Title: Motile vesicles versus small extracellular vesicles from mouse 4T1 breast cancer cells (rows 1–247 of 3458)

This compares motile vesicles (MoVes) with small extracellular vesicles, both collected from the culture medium of 4T1 mouse mammary carcinoma cells. MoVes are 2–5 µm vesicles shed when the trailing edge of a migrating cell retracts. They are reported to contain organelles such as mitochondria, whereas small vesicles arise mainly from endosomes or small plasma-membrane buds.

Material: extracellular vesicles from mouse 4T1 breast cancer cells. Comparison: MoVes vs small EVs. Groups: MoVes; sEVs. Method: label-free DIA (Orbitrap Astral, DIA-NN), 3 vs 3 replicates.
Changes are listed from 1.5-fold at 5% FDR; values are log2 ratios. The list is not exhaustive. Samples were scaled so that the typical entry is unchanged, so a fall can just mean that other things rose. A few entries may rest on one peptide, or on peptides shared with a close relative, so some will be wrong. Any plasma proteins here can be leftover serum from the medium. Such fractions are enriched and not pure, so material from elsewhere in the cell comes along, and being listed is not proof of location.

Of 4494 proteins compared, 1840 were higher and 1618 lower in “MoVes” than in “sEVs”.

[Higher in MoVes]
• Dihydrolipoyl dehydrogenase, mitochondrial (Dld) [O08749]  +10.8, 3/3 agree
• Aspartate aminotransferase, mitochondrial (Got2) [P05202]  +10.2, 3/3 agree
• Thioredoxin-dependent peroxide reductase, mitochondrial (Prdx3) [P20108]  +9.9, 3/3 agree
• 10 kDa heat shock protein, mitochondrial (Hspe1) [Q64433]  +9.8, 3/3 agree
• Superoxide dismutase [Mn], mitochondrial (Sod2) [P09671]  +9.8, 3/3 agree
• NADH dehydrogenase [ubiquinone] flavoprotein 2, mitochondrial (Ndufv2) [Q9D6J6]  +9.5, 3/3 agree
• GrpE protein homolog 1, mitochondrial (Grpel1) [Q99LP6]  +9.3, 3/3 agree
• NFU1 iron-sulfur cluster scaffold homolog, mitochondrial (Nfu1) [Q9QZ23]  +9.2, 3/3 agree
• Large ribosomal subunit protein bL12m (Mrpl12) [Q9DB15]  +9.2, 3/3 agree
• Cytochrome b-c1 complex subunit 1, mitochondrial (Uqcrc1) [Q9CZ13]  +9.1, 3/3 agree
• Succinate-semialdehyde dehydrogenase, mitochondrial (Aldh5a1) [Q8BWF0]  +9.0, 3/3 agree
• Cytochrome b-c1 complex subunit 7 (Uqcrb) [Q9D855]  +9.0, 3/3 agree
• Mesencephalic astrocyte-derived neurotrophic factor (Manf) [Q9CXI5]  +8.7, 3/3 agree
• Ornithine aminotransferase, mitochondrial (Oat) [P29758]  +8.7, 3/3 agree
• NADH dehydrogenase [ubiquinone] flavoprotein 1, mitochondrial (Ndufv1) [Q91YT0]  +8.5, 3/3 agree
• ATP synthase F(1) complex subunit delta, mitochondrial (Atp5f1d) [Q9D3D9]  +8.5, 3/3 agree
• Isovaleryl-CoA dehydrogenase, mitochondrial (Ivd) [Q9JHI5]  +8.5, 3/3 agree
• Cytochrome b-c1 complex subunit 9 (Uqcr10) [Q8R1I1]  +8.4, 3/3 agree
• Mitochondrial import receptor subunit TOM40 homolog (Tomm40) [Q9QYA2]  +8.4, 3/3 agree
• NADH-ubiquinone oxidoreductase 75 kDa subunit, mitochondrial (Ndufs1) [Q91VD9]  +8.4, 3/3 agree
• Ubiquinone biosynthesis protein COQ9, mitochondrial (Coq9) [Q8K1Z0]  +8.3, 3/3 agree
• Dihydrolipoyllysine-residue succinyltransferase component of 2-oxoglutarate dehydrogenase complex, mitochondrial (Dlst) [Q9D2G2]  +8.3, 3/3 agree
• Hydroxyacyl-coenzyme A dehydrogenase, mitochondrial (Hadh) [Q61425]  +8.3, 3/3 agree
• Cytochrome b-c1 complex subunit 2, mitochondrial (Uqcrc2) [Q9DB77]  +8.3, 3/3 agree
• Complement component 1 Q subcomponent-binding protein, mitochondrial (C1qbp) [O35658]  +8.3, 3/3 agree
• NADH dehydrogenase [ubiquinone] 1 beta subcomplex subunit 9 (Ndufb9) [Q9CQJ8]  +8.3, 3/3 agree
• Small ribosomal subunit protein uS15m (Mrps15) [Q9DC71]  +8.3, 3/3 agree
• ATPase family AAA domain-containing protein 3A (Atad3a) [Q925I1]  +8.2, 3/3 agree
• Citrate synthase, mitochondrial (Cs) [Q9CZU6]  +8.2, 3/3 agree
• Glutamate dehydrogenase 1, mitochondrial (Glud1) [P26443]  +8.2, 3/3 agree
• Mitochondrial proton/calcium exchanger protein (Letm1) [Q9Z2I0]  +8.2, 3/3 agree
• Mitochondrial import inner membrane translocase subunit Tim17-A (Timm17a) [Q9Z0V8]  +8.2, 3/3 agree
• Non-selective voltage-gated ion channel VDAC2 (Vdac2) [Q60930]  +8.2, 3/3 agree
• Leucine-rich PPR motif-containing protein, mitochondrial (Lrpprc) [Q6PB66]  +8.1, 3/3 agree
• NADH-ubiquinone oxidoreductase chain 1 (Mtnd1) [P03888]  +8.1, 3/3 agree
• Small ribosomal subunit protein mS23 (Mrps23) [Q8VE22]  +8.1, 3/3 agree
• Cytochrome b-c1 complex subunit Rieske, mitochondrial (Uqcrfs1) [Q9CR68]  +8.1, 3/3 agree
• Presequence protease, mitochondrial (Pitrm1) [Q8K411]  +8.1, 3/3 agree
• Cytochrome c oxidase subunit 7A2, mitochondrial (Cox7a2) [P48771]  +8.1, 3/3 agree
• Small ribosomal subunit protein mS22 (Mrps22) [Q9CXW2]  +8.1, 3/3 agree
• Non-selective voltage-gated ion channel VDAC1 (Vdac1) [Q60932]  +8.0, 3/3 agree
• Heat shock protein 75 kDa, mitochondrial (Trap1) [Q9CQN1]  +8.0, 3/3 agree
• Non-selective voltage-gated ion channel VDAC3 (Vdac3) [Q60931]  +8.0, 3/3 agree
• Complex I assembly factor ACAD9, mitochondrial (Acad9) [Q8JZN5]  +8.0, 3/3 agree
• Cytochrome c1, heme protein, mitochondrial (Cyc1) [Q9D0M3]  +7.9, 3/3 agree
• ATP-binding cassette sub-family B member 10, mitochondrial (Abcb10) [Q9JI39]  +7.9, 3/3 agree
• Single-stranded DNA-binding protein, mitochondrial (Ssbp1) [Q9CYR0]  +7.9, 3/3 agree
• FAST kinase domain-containing protein 2, mitochondrial (Fastkd2) [Q922E6]  +7.9, 3/3 agree
• Acyl-coenzyme A thioesterase 9, mitochondrial (Acot9) [Q9R0X4]  +7.8, 3/3 agree
• Endoplasmic reticulum resident protein 29 (Erp29) [P57759]  +7.8, 3/3 agree
• Solute carrier family 25 member 3 (Slc25a3) [Q8VEM8]  +7.8, 3/3 agree
• Bcl-2 homologous antagonist/killer (Bak1) [O08734]  +7.8, 3/3 agree
• Stomatin-like protein 2, mitochondrial (Stoml2) [Q99JB2]  +7.8, 3/3 agree
• Mitochondrial import inner membrane translocase subunit TIM14 (Dnajc19) [Q9CQV7]  +7.7, 3/3 agree
• Endoplasmic reticulum chaperone BiP (Hspa5) [P20029]  +7.7, 3/3 agree
• Small ribosomal subunit protein uS9m (Mrps9) [Q9D7N3]  +7.7, 3/3 agree
• NADH dehydrogenase [ubiquinone] 1 beta subcomplex subunit 10 (Ndufb10) [Q9DCS9]  +7.7, 3/3 agree
• G-rich sequence factor 1 (Grsf1) [Q8C5Q4]  +7.7, 3/3 agree
• Glycerol-3-phosphate dehydrogenase, mitochondrial (Gpd2) [Q64521]  +7.7, 3/3 agree
• Sorting and assembly machinery component 50 homolog (Samm50) [Q8BGH2]  +7.7, 3/3 agree
• Mitochondrial import inner membrane translocase subunit TIM44 (Timm44) [O35857]  +7.7, 3/3 agree
• NADH dehydrogenase [ubiquinone] 1 beta subcomplex subunit 8, mitochondrial (Ndufb8) [Q9D6J5]  +7.7, 3/3 agree
• Cytochrome c oxidase subunit 4 isoform 1, mitochondrial (Cox4i1) [P19783]  +7.7, 3/3 agree
• 3-hydroxyisobutyrate dehydrogenase, mitochondrial (Hibadh) [Q99L13]  +7.6, 3/3 agree
• Aconitate hydratase, mitochondrial (Aco2) [Q99KI0]  +7.6, 3/3 agree
• Large ribosomal subunit protein uL22m (Mrpl22) [Q8BU88]  +7.6, 3/3 agree
• NADH dehydrogenase [ubiquinone] iron-sulfur protein 3, mitochondrial (Ndufs3) [Q9DCT2]  +7.6, 3/3 agree
• Large ribosomal subunit protein mL65 (Mrps30) [Q9D0G0]  +7.6, 3/3 agree
• ADP/ATP translocase 2 (Slc25a5) [P51881]  +7.5, 3/3 agree
• Small ribosomal subunit protein mS26 (Mrps26) [Q80ZS3]  +7.5, 3/3 agree
• Growth hormone-inducible transmembrane protein (Ghitm) [Q91VC9]  +7.5, 3/3 agree
• Glutathione S-transferase 3, mitochondrial (Mgst3) [Q9CPU4]  +7.5, 3/3 agree
• Cytochrome c oxidase subunit 2 (Mtco2) [P00405]  +7.5, 3/3 agree
• Small ribosomal subunit protein mS29 (Dap3) [Q9ER88]  +7.5, 3/3 agree
• Small ribosomal subunit protein bS16m (Mrps16) [Q9CPX7]  +7.5, 3/3 agree
• Amine oxidase [flavin-containing] A (Maoa) [Q64133]  +7.5, 3/3 agree
• Enoyl-CoA delta isomerase 1, mitochondrial (Eci1) [P42125]  +7.5, 3/3 agree
• NADH dehydrogenase [ubiquinone] iron-sulfur protein 7, mitochondrial (Ndufs7) [Q9DC70]  +7.5, 3/3 agree
• Cytochrome b-c1 complex subunit 6, mitochondrial (Uqcrh) [P99028]  +7.5, 3/3 agree
• Malate dehydrogenase, mitochondrial (Mdh2) [P08249]  +7.5, 3/3 agree
• Lipoamide acyltransferase component of branched-chain alpha-keto acid dehydrogenase complex, mitochondrial (Dbt) [P53395]  +7.5, 3/3 agree
• Calreticulin (Calr) [P14211]  +7.4, 3/3 agree

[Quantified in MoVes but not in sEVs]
• Small ribosomal subunit protein uS17m (Mrps17) [Q9CQE3]  3/3 replicates
• Large ribosomal subunit protein bL17m (Mrpl17) [Q9D8P4]  3/3 replicates
• NADH dehydrogenase [ubiquinone] 1 alpha subcomplex subunit 6 (Ndufa6) [Q9CQZ5]  3/3 replicates
• Large ribosomal subunit protein bL19m (Mrpl19) [Q9D338]  3/3 replicates
• Large ribosomal subunit protein uL10m (Mrpl10) [Q3TBW2]  3/3 replicates
• Probable cysteine--tRNA ligase, mitochondrial (Cars2) [Q8BYM8]  3/3 replicates
• Translocator protein (Tspo) [P50637]  3/3 replicates
• Small ribosomal subunit protein bS21m (Mrps21) [P58059]  3/3 replicates
• NADH-ubiquinone oxidoreductase chain 3 (mt-Nd3) [P03899]  3/3 replicates
• Thioredoxin, mitochondrial (Txn2) [P97493]  3/3 replicates
• NADH dehydrogenase [ubiquinone] 1 alpha subcomplex subunit 5 (Ndufa5) [Q9CPP6]  3/3 replicates
• Palmitoyl-protein thioesterase ABHD10, mitochondrial (Abhd10) [Q6PE15]  3/3 replicates
• Small ribosomal subunit protein bS6m (Mrps6) [P58064]  3/3 replicates
• ER membrane protein complex subunit 10 (Emc10) [Q3TAS6]  3/3 replicates
• Ig heavy chain V region MOPC 47A (P01786)  3/3 replicates
• Large ribosomal subunit protein bL27m (Mrpl27) [Q99N92]  3/3 replicates
• NADH dehydrogenase [ubiquinone] 1 beta subcomplex subunit 2, mitochondrial (Ndufb2) [Q9CPU2]  3/3 replicates
• Surfeit locus protein 1 (Surf1) [P09925]  3/3 replicates
• Transmembrane protein 14C (Tmem14c) [Q9CQN6]  3/3 replicates
• Mitochondrial import receptor subunit TOM6 homolog (Tomm6) [Q9CQN3]  3/3 replicates
• Small ribosomal subunit protein uS10m (Mrps10) [Q80ZK0]  3/3 replicates
• Protein FAM210A (Fam210a) [Q8BGY7]  3/3 replicates
• Mitochondrial transcription rescue factor 1 (Mtres1) [Q9CQF4]  3/3 replicates
• Ubiquinol-cytochrome c reductase complex assembly factor 2 (Uqcc2) [Q9CQY6]  3/3 replicates
• Transmembrane protein 70, mitochondrial (Tmem70) [Q921N7]  3/3 replicates
• Small ribosomal subunit protein mS37 (Chchd1) [Q9CQA6]  3/3 replicates
• Small integral membrane protein 15 (Smim15) [Q3UTD9]  3/3 replicates
• DnaJ homolog subfamily C member 15 (Dnajc15) [Q78YY6]  3/3 replicates
• Inactive C-alpha-formylglycine-generating enzyme 2 (Sumf2) [Q8BPG6]  3/3 replicates
• Iron-sulfur cluster assembly 1 homolog, mitochondrial (Isca1) [Q9D924]  3/3 replicates
• Transcription termination factor 3, mitochondrial (Mterf3) [Q8R3J4]  3/3 replicates
• Glutamyl-tRNA(Gln) amidotransferase subunit A, mitochondrial (Qrsl1) [Q9CZN8]  3/3 replicates
• Large ribosomal subunit protein bL9m (Mrpl9) [Q99N94]  3/3 replicates
• Optic atrophy 3 protein homolog (Opa3) [Q505D7]  3/3 replicates
• Transmembrane protein 186 (Tmem186) [Q9CR76]  3/3 replicates
• Large ribosomal subunit protein uL3m (Mrpl3) [Q99N95]  3/3 replicates
• Transmembrane protein 11, mitochondrial (Tmem11) [Q8BK08]  3/3 replicates
• Large ribosomal subunit protein bL32m (Mrpl32) [Q9DCI9]  3/3 replicates
• NAD(P)H oxidoreductase RTN4IP1, mitochondrial (Rtn4ip1) [Q924D0]  3/3 replicates
• MICOS complex subunit MIC13 (Micos13) [Q8R404]  3/3 replicates
• Large ribosomal subunit protein mL66 (Mrps18a) [Q99N85]  3/3 replicates
• Mitochondrial import inner membrane translocase subunit Tim23 (Timm23) [Q9WTQ8]  3/3 replicates
• Solute carrier family 25 member 44 (Slc25a44) [Q8BGF9]  3/3 replicates
• E3 ubiquitin-protein ligase synoviolin (Syvn1) [Q9DBY1]  3/3 replicates
• Tryptophan--tRNA ligase, mitochondrial (Wars2) [Q9CYK1]  3/3 replicates
• Glutamyl-tRNA(Gln) amidotransferase subunit B, mitochondrial (Gatb) [Q99JT1]  3/3 replicates
• GPI-anchor transamidase component PIGU (Pigu) [Q8K358]  3/3 replicates
• Large ribosomal subunit protein mL48 (Mrpl48) [Q8JZS9]  3/3 replicates
• rRNA methyltransferase 3, mitochondrial (Mrm3) [Q5ND52]  3/3 replicates
• m-AAA protease-interacting protein 1, mitochondrial (Maip1) [Q8BHE8]  3/3 replicates
• Nucleoside diphosphate kinase, mitochondrial (Nme4) [Q9WV84]  3/3 replicates
• GrpE protein homolog 2, mitochondrial (Grpel2) [O88396]  3/3 replicates
• Ankyrin repeat and SOCS box protein 6 (Asb6) [Q91ZU1]  3/3 replicates
• Mitochondrial glutathione transporter SLC25A40 (Slc25a40) [Q8BGP6]  3/3 replicates
• Complex I assembly factor TIMMDC1, mitochondrial (Timmdc1) [Q8BUY5]  3/3 replicates
• Mitochondrial import receptor subunit TOM5 homolog (Tomm5) [B1AXP6]  3/3 replicates
• BOS complex subunit TMEM147 (Tmem147) [Q9CQG6]  3/3 replicates
• Solute carrier family 25 member 32 (Slc25a32) [Q8BMG8]  3/3 replicates
• Calcium uniporter regulatory subunit MCUb, mitochondrial (Mcub) [Q810S1]  3/3 replicates
• Ubiquinone biosynthesis protein COQ4 homolog, mitochondrial (Coq4) [Q8BGB8]  3/3 replicates
• Bifunctional methylenetetrahydrofolate dehydrogenase/cyclohydrolase 2, mitochondrial (Mthfd2l) [D3YZG8]  3/3 replicates
• Ankyrin repeat and LEM domain-containing protein 1 (Ankle1) [A8VU90]  3/3 replicates
• ATP synthase F(0) complex subunit a (Mtatp6) [P00848]  3/3 replicates
• Epimerase family protein SDR39U1 (Sdr39u1) [Q5M8N4]  3/3 replicates
• Corrinoid adenosyltransferase MMAB (Mmab) [Q9D273]  3/3 replicates
• Methylmalonyl-CoA epimerase, mitochondrial (Mcee) [Q9D1I5]  3/3 replicates
• Lipoyl synthase, mitochondrial (Lias) [Q99M04]  3/3 replicates
• Adrenodoxin, mitochondrial (Fdx1) [P46656]  3/3 replicates
• JmjC domain-containing protein 8 (Jmjd8) [Q3TA59]  3/3 replicates
• Mitochondrial nicotinamide adenine dinucleotide transporter SLC25A51 (Slc25a51) [Q5HZI9]  3/3 replicates
• LYR motif-containing protein 4 (Lyrm4) [Q8K215]  3/3 replicates
• Zinc transporter ZIP13 (Slc39a13) [Q8BZH0]  3/3 replicates
• Dimethyladenosine transferase 1, mitochondrial (Tfb1m) [Q8JZM0]  3/3 replicates
• LETM1 domain-containing protein 1 (Letmd1) [Q924L1]  3/3 replicates
• Large ribosomal subunit protein uL14m (Mrpl14) [Q9D1I6]  3/3 replicates
• Glutamyl-tRNA(Gln) amidotransferase subunit C, mitochondrial (Gatc) [Q8CBY0]  3/3 replicates
• Large ribosomal subunit protein uL16m (Mrpl16) [Q99N93]  3/3 replicates
• Transmembrane protein 254 (Tmem254) [P0DN89]  3/3 replicates
• NAD(P)H pyrophosphatase NUDT13, mitochondrial (Nudt13) [Q8JZU0]  3/3 replicates
• Succinate dehydrogenase assembly factor 4, mitochondrial (Sdhaf4) [Q8BTE0]  3/3 replicates
• Presenilin-associated rhomboid-like protein, mitochondrial (Parl) [Q5XJY4]  3/3 replicates
• Scavenger receptor class A member 3 (Scara3) [Q8C850]  3/3 replicates
• 2-methoxy-6-polyprenyl-1,4-benzoquinol methylase, mitochondrial (Coq5) [Q9CXI0]  3/3 replicates

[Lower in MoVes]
• Histone H1.4 (H1-4) [P43274]  -7.5, 3/3 agree
• Histone H1.5 (H1-5) [P43276]  -7.1, 3/3 agree
• Histone H1.3 (H1-3) [P43277]  -7.0, 3/3 agree
• Histone H1.2 (H1-2) [P15864]  -6.8, 3/3 agree
• Histone H2A.Z (H2az1) [P0C0S6]  -6.3, 3/3 agree
• Immunoglobulin superfamily member 8 (Igsf8) [Q8R366]  -6.2, 3/3 agree
• Large ribosomal subunit protein eL29 (Rpl29) [P47915]  -6.1, 3/3 agree
• Large ribosomal subunit protein eL13 (Rpl13) [P47963]  -6.1, 3/3 agree
• Large ribosomal subunit protein eL32 (Rpl32) [P62911]  -6.0, 3/3 agree
• Large ribosomal subunit protein eL39 (Rpl39) [P62892]  -5.9, 3/3 agree
• Vacuolar protein sorting-associated protein 28 homolog (Vps28) [Q9D1C8]  -5.9, 3/3 agree
• Small ribosomal subunit protein uS13 (Rps18) [P62270]  -5.9, 3/3 agree
• Major vault protein (Mvp) [Q9EQK5]  -5.9, 3/3 agree
• Heterochromatin protein 1-binding protein 3 (Hp1bp3) [Q3TEA8]  -5.9, 2/2 agree
• Large ribosomal subunit protein uL4 (Rpl4) [Q9D8E6]  -5.7, 3/3 agree
• Large ribosomal subunit protein eL27 (Rpl27) [P61358]  -5.7, 3/3 agree
• Small ribosomal subunit protein eS8 (Rps8) [P62242]  -5.6, 3/3 agree
• Large ribosomal subunit protein eL15 (Rpl15) [Q9CZM2]  -5.6, 3/3 agree
• Large ribosomal subunit protein uL24 (Rpl26) [P61255]  -5.6, 3/3 agree
• Small ribosomal subunit protein eS6 (Rps6) [P62754]  -5.6, 3/3 agree
• Arrestin domain-containing protein 1 (Arrdc1) [Q99KN1]  -5.6, 3/3 agree
• Vacuolar protein sorting-associated protein 37B (Vps37b) [Q8R0J7]  -5.6, 3/3 agree
• Large ribosomal subunit protein uL2 (Rpl8) [P62918]  -5.6, 3/3 agree
• Large ribosomal subunit protein eL8 (Rpl7a) [P12970]  -5.6, 3/3 agree
• Large ribosomal subunit protein eL28 (Rpl28) [P41105]  -5.5, 3/3 agree
• Large ribosomal subunit protein uL15 (Rpl27a) [P14115]  -5.5, 3/3 agree
• Large ribosomal subunit protein uL29 (Rpl35) [Q6ZWV7]  -5.5, 3/3 agree
• Small ribosomal subunit protein uS5 (Rps2) [P25444]  -5.5, 3/3 agree
• Integrin alpha-IIb (Itga2b) [Q9QUM0]  -5.4, 2/2 agree
• Small ribosomal subunit protein uS7 (Rps5) [P97461]  -5.4, 3/3 agree
• Histone H2B type 1-M (H2bc14) [P10854]  -5.4, 3/3 agree
• Large ribosomal subunit protein eL18 (Rpl18) [P35980]  -5.4, 3/3 agree
• Small ribosomal subunit protein eS4 (Rps4x) [P62702]  -5.3, 3/3 agree
• Large ribosomal subunit protein eL34 (Rpl34) [Q9D1R9]  -5.3, 3/3 agree
• Large ribosomal subunit protein eL14 (Rpl14) [Q9CR57]  -5.3, 3/3 agree
• Small ribosomal subunit protein eS1 (Rps3a) [P97351]  -5.2, 3/3 agree
• Small ribosomal subunit protein uS4 (Rps9) [Q6ZWN5]  -5.2, 3/3 agree
• Multivesicular body subunit 12A (Mvb12a) [Q78HU3]  -5.2, 3/3 agree
• Multifunctional protein CAD (Cad) [B2RQC6]  -5.2, 3/3 agree
• Serine/arginine-rich splicing factor 3 (Srsf3) [P84104]  -5.2, 3/3 agree
• Vacuolar protein-sorting-associated protein 36 (Vps36) [Q91XD6]  -5.1, 3/3 agree
• Large ribosomal subunit protein eL31 (Rpl31) [P62900]  -5.1, 3/3 agree
• Heterogeneous nuclear ribonucleoprotein U (Hnrnpu) [Q8VEK3]  -5.1, 3/3 agree
• Protein tweety homolog 2 (Ttyh2) [Q3TH73]  -5.1, 3/3 agree
• Large ribosomal subunit protein uL30 (Rpl7) [P14148]  -5.1, 3/3 agree
• Small ribosomal subunit protein uS15 (Rps13) [P62301]  -5.1, 3/3 agree
• Nucleolar protein 58 (Nop58) [Q6DFW4]  -5.1, 2/2 agree
• Vacuolar protein sorting-associated protein 37C (Vps37c) [Q8R105]  -5.1, 3/3 agree
• Small ribosomal subunit protein uS12 (Rps23) [P62267]  -5.1, 3/3 agree
• Small ribosomal subunit protein eS25 (Rps25) [P62852]  -5.1, 3/3 agree
• Large ribosomal subunit protein uL3 (Rpl3) [P27659]  -5.0, 3/3 agree
• Large ribosomal subunit protein uL13 (Rpl13a) [P19253]  -5.0, 3/3 agree
• Small ribosomal subunit protein eS7 (Rps7) [P62082]  -5.0, 3/3 agree
• Small ribosomal subunit protein uS9 (Rps16) [P14131]  -5.0, 3/3 agree
• Large ribosomal subunit protein eL6 (Rpl6) [P47911]  -5.0, 3/3 agree
• Small ribosomal subunit protein uS17 (Rps11) [P62281]  -4.9, 3/3 agree
• Serine/arginine-rich splicing factor 1 (Srsf1) [Q6PDM2]  -4.9, 2/2 agree
• Small ribosomal subunit protein uS10 (Rps20) [P60867]  -4.9, 3/3 agree
• Small ribosomal subunit protein uS11 (Rps14) [P62264]  -4.9, 3/3 agree
• Small ribosomal subunit protein uS3 (Rps3) [P62908]  -4.9, 3/3 agree
• Large ribosomal subunit protein uL22 (Rpl17) [Q9CPR4]  -4.9, 3/3 agree
• WD repeat-containing protein 26 (Wdr26) [Q8C6G8]  -4.8, 3/3 agree
• Isoleucine--tRNA ligase, cytoplasmic (Iars1) [Q8BU30]  -4.8, 3/3 agree
• Large ribosomal subunit protein eL21 (Rpl21) [O09167]  -4.8, 2/2 agree
• Large ribosomal subunit protein uL6 (Rpl9) [P51410]  -4.7, 3/3 agree
• Histone deacetylase 1 (Hdac1) [O09106]  -4.7, 3/3 agree
• Multivesicular body subunit 12B (Mvb12b) [Q6KAU4]  -4.7, 3/3 agree
• Calpain-5 (Capn5) [O08688]  -4.7, 3/3 agree
• Integrator complex subunit 7 (Ints7) [Q7TQK1]  -4.7, 2/2 agree
• Large ribosomal subunit protein uL5 (Rpl11) [Q9CXW4]  -4.7, 3/3 agree
• Small ribosomal subunit protein uS19 (Rps15) [P62843]  -4.6, 3/3 agree
• Galectin-3-binding protein (Lgals3bp) [Q07797]  -4.6, 3/3 agree
• Vacuolar-sorting protein SNF8 (Snf8) [Q9CZ28]  -4.6, 3/3 agree
• Serine/arginine-rich splicing factor 6 (Srsf6) [Q3TWW8]  -4.6, 2/2 agree
• Acidic leucine-rich nuclear phosphoprotein 32 family member E (Anp32e) [P97822]  -4.6, 2/2 agree
• Histone H2AX (H2ax) [P27661]  -4.5, 3/3 agree
• Large ribosomal subunit protein eL33 (Rpl35a) [O55142]  -4.5, 3/3 agree
• Large ribosomal subunit protein eL20 (Rpl18a) [P62717]  -4.5, 3/3 agree
• T-complex protein 1 subunit alpha (Tcp1) [P11983]  -4.5, 3/3 agree
• Small ribosomal subunit protein RACK1 (Rack1) [P68040]  -4.5, 3/3 agree
• Large ribosomal subunit protein uL18 (Rpl5) [P47962]  -4.5, 3/3 agree
• Protein DEK (Dek) [Q7TNV0]  -4.5, 2/2 agree

Mitochondrial proteins dominate the proteins higher in MoVes, hundreds of fold, across the respiratory chain, the TCA cycle, mitochondrial ribosomes and import machinery. That reflects whole organelles in these large vesicles rather than changes in expression. Histones, cytosolic ribosomal proteins and budding machinery typical of small vesicles (Arrdc1, the ESCRT subunits Vps28 and Vps37b) are lower.